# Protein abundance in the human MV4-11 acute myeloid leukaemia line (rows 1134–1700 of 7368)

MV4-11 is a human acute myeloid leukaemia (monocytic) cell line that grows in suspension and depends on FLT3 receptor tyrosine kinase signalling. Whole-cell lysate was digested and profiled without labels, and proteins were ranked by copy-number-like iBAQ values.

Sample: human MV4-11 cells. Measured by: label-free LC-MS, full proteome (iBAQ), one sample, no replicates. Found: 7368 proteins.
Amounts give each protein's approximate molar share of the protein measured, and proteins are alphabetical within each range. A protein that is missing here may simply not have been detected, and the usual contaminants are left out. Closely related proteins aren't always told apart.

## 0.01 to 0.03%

* AASDHPPT
* ABCF2
* ACAA1
* ACO1
* ACTN1
* ADI1
* AGA
* AGFG1
* AP1G1
* AP2S1
* AP3B1
* APOOL
* ARFGAP2
* ARHGEF1
* ARID3A
* ARRB1
* ASF1B
* ATG3
* ATP6V1D
* ATXN10
* ATXN2L
* BAG6
* BLMH
* BPNT1
* BROX
* BTF3L4
* CAB39
* CARS1
* CBX5
* CCAR1
* CELF2
* CHD4
* CHMP1A
* CHMP1B
* CHMP2A
* CHMP4B
* CHMP5
* CIAPIN1
* CISD2
* CLEC11A
* CLTB
* CMC1
* CMSS1
* CNP
* COPE
* COPS7A
* COPS7B
* CPT1A
* CSNK2A1
* CSTF2
* CWC15
* CYBC1
* CZIB
* DARS2
* DDX23
* DIAPH1
* DKC1
* DNMT1
* DNPH1
* DPM1
* DPP7
* DRAP1
* DYNC1H1
* EBP
* ECHDC1
* EEF1E1
* EIF2B3
* EIF2B4
* EIF3M
* ENY2
* ERGIC1
* ERGIC3
* ERLIN1
* ESYT1
* ESYT2
* ETHE1
* EXOSC4
* FAM162A
* FDXR
* FIP1L1
* FIS1
* FSAF1
* FXR1
* G3BP2
* GABARAPL2
* GCA
* GDI1
* GET3
* GHITM
* GLB1
* GMPPA
* GPX1
* GRK2
* GRWD1
* GSN
* GYG1
* H3BN98 – 40S ribosomal protein S15a
* HACD3
* HAT1
* HCFC1
* HCK
* HDLBP
* HMGA1
* HMGCL
* HNRNPDL
* HNRNPH3
* HNRNPUL2
* HSD17B12
* HSPBP1
* ICAM1
* IMPDH1
* IPO4
* IPO5
* IRF3
* ITPA
* IVD
* JAGN1
* KDM1A
* KIF5B
* KTN1
* LARP1
* LBR
* LCP2
* LNPEP
* LRRFIP1
* LSM4
* LYPLA2
* LYPLAL1
* LYRM7
* LZTFL1
* M6PR
* MAPK14
* MAPKAPK2
* MCCC2
* MRI1
* MRPL1
* MRPL18
* MRPL19
* MRPL20
* MRPL22
* MRPL33
* MRPL34
* MRPL40
* MRPL9
* MRPS22
* MRPS25
* MRPS30
* MRTO4
* MSH2
* MYBBP1A
* MYCBP
* MYL1
* NAT10
* NAXE
* NDRG1
* NDUFA8
* NDUFAF3
* NDUFS8
* NOMO2/NOMO3
* NT5C2
* NUDCD1
* NUP155
* NUP43
* NUP58
* NUP93
* OCIAD1
* OGDH
* ORMDL2
* OTUB1
* OXCT1
* PABPC4
* PAFAH1B3
* PAXX
* PBDC1
* PCK2
* PDE12
* PDRG1
* PDS5A
* PDXP
* PEF1
* PGAM5
* PIK3AP1
* PIN4
* PKN1
* POLDIP3
* POLR1E
* POLR2J/POLR2J2/POLR2J3
* POLR2L
* PPCS
* PPID
* PPIL1
* PPP1CA
* PPP6C
* PQBP1
* PRKACA
* PRKAR2A
* PRKCD
* PRKRA
* PRMT5
* PRPF8
* PRPS1
* PSIP1
* PSMB8
* PSMD5
* PTDSS1
* PTPA
* PURA
* QPCTL
* QTRT1
* RAB10
* RAB35
* RAB5B
* RAB8A
* RABIF
* RAD50
* RAP1GDS1
* RILPL2
* RMDN1
* RNASEH2B
* ROMO1
* RPL22L1
* RPL36AL
* RRBP1
* RRM1
* RTRAF
* RUFY1
* S100A6
* SART3
* SBDS
* SCO2
* SCPEP1
* SDCBP
* SEC11C
* SEC23B
* SEC24C
* SEC31A
* SEC63
* SEPTIN9
* SERF2
* SERPINB6
* SERPINB8
* SH3KBP1
* SLC25A21
* SLC39A14
* SMC1A
* SMC2
* SMIM20
* SMN1
* SNRNP200
* SNRNP40
* SNRPC
* SNW1
* SNX6
* SOD2
* SPTAN1
* SQOR
* SRP68
* SRRT
* SRSF10
* SRSF4
* STOML2
* STRADA
* STRAP
* STX12
* SUMF2
* SUMO3
* SUPT5H
* TAPBP
* TCERG1
* TIMM44
* TIMM8A
* TIMM8B
* TMED4
* TMEM43
* TMEM70
* TMOD3
* TPM4
* TSR1
* TTC9C
* TWF2
* U2SURP
* UBFD1
* UBQLN4
* UCHL5
* UFC1
* UFD1
* UGGT1
* UROD
* USP39
* VAV1
* VPS29
* VPS35
* VPS4A
* VRK1
* WAS
* XPOT
* XRN2
* ZC3H15
* ZPR1

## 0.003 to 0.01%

* ABHD10
* ABHD11
* ACAA2
* ACAD9
* ACADS
* ACADSB
* ACAT2
* ACTR1A
* ADGRE5
* ADK
* ADPRS
* AGTRAP
* AK3
* ALDH18A1
* ALDH1B1
* ALDH4A1
* AP1B1
* AP3M1
* APBB1IP
* ARHGEF18
* ARL6IP5
* ASAH1
* ASPH
* ATP2B4
* BRK1
* BUD31
* CAPN2
* CAPNS1
* CARHSP1
* CARM1
* CBFB
* CBR3
* CBS
* CD2BP2
* CD38
* CD47
* CDC73
* CDKN2AIP
* CELF1
* CFDP1
* CGGBP1
* CHMP3
* CHMP6
* CLINT1
* CLPX
* COA3
* COASY
* COPS3
* CPNE3
* CPOX
* CPQ
* CPSF2
* CPT2
* CSNK2A2
* CTSA
* DAP3
* DCTD
* DCTN1
* DCTN3
* DDRGK1
* DDX39A
* DENR
* DNAJC3
* DOCK2
* DPF2
* DYNC1LI1
* DYNLL2
* DYNLT1
* EEA1
* EIF1AD
* EIF3G
* EIF4G2
* ELMO1
* EMC7
* EMG1
* ENSA
* ERO1A
* EVL
* EXOSC2
* FAM120A
* FAM136A
* FKBP2
* FLII
* FNBP1
* FTL
* GAPVD1
* GATAD2A
* GFM1
* GIT2
* GMIP
* GMPPB
* GMPR2
* GRN
* GTF2A1
* GTF2F2
* GYS1
* HMBS
* HUWE1
* IARS2
* IDI1
* IFI35
* IK
* ITGA5
* ITGB1
* KATNAL2
* KDELR2
* KGD4
* KPNA1
* KPNA2
* LAIR1
* LETM1
* LILRB4
* LIMD2
* LMAN2
* LSM1
* LUC7L3
* LYN
* MAPK1
* MARCKSL1
* MCRIP1
* METTL1
* MLEC
* MOB1A/MOB1B
* MPST
* MRPL2
* MRPL21
* MRPL23
* MRPL37
* MRPL43
* MRPL44
* MRPL49
* MRPS18B
* MRPS34
* MRPS9
* MRRF
* MSRA
* MT-ATP8
* MT-ND1
* MTREX
* NADK2
* NAMPT
* NAP1L1
* NAPG
* NBN
* NDUFA10
* NDUFA2
* NDUFA9
* NDUFS2
* NEK9
* NELFA
* NHP2
* NLN
* NOP56
* NOP58
* NOSIP
* NPC2
* NR2C2AP
* NSUN2
* NUMA1
* OARD1
* OPA1
* OXA1L
* PDHX
* PDIA5
* PEPD
* PGRMC1
* PICALM
* PISD
* PITPNA
* PLBD2
* PLEK
* PMM2
* POLD1
* POLR2B
* PPAT
* PPP1CB
* PREP
* PRKCA
* PRPF3
* PRPF31
* PRSS57
* PSMD9
* PSMF1
* PSMG2
* PUS1
* QDPR
* QKI
* RAB3D
* RAB4B
* RAB5A
* RAVER1
* RBM17
* RBM26
* RBM4
* RCOR1
* REPIN1
* RFC5
* RNF126
* RNPS1
* RPS6KA1
* RRM2
* RTCA
* SAMM50
* SAP18
* SARS2
* SART1
* SCCPDH
* SCO1
* SEC13
* SEC23A
* SEC62
* SELENOH
* SERPINH1
* SH3GLB1
* SLC1A4
* SLC25A13
* SLC25A22
* SLC2A5
* SLC43A3
* SMARCA4
* SMARCA5
* SMARCD2
* SMC4
* SMCHD1
* SMNDC1
* SMS
* SMU1
* SNAP29
* SNX27
* SPR
* SRPRA
* SRRM2
* SRSF5
* STAT1
* STK24
* STT3B
* STXBP3
* SUPT4H1
* TAOK3
* TBC1D15
* TCOF1
* THOC6
* THRAP3
* TKFC
* TM9SF4
* TMED1
* TMED7/TICAM2
* TOMM5
* TOP2B
* TPRKB
* TRAPPC3
* TRIAP1
* TSG101
* TUBB3
* TUBB6
* UBE2D1/UBE2D4
* UBE2H
* UBE2L6
* UBTF
* UMPS
* UQCR10
* VAPA
* VPS26A
* VTA1
* WDR5
* WDR77
* YTHDF2
* ZNF207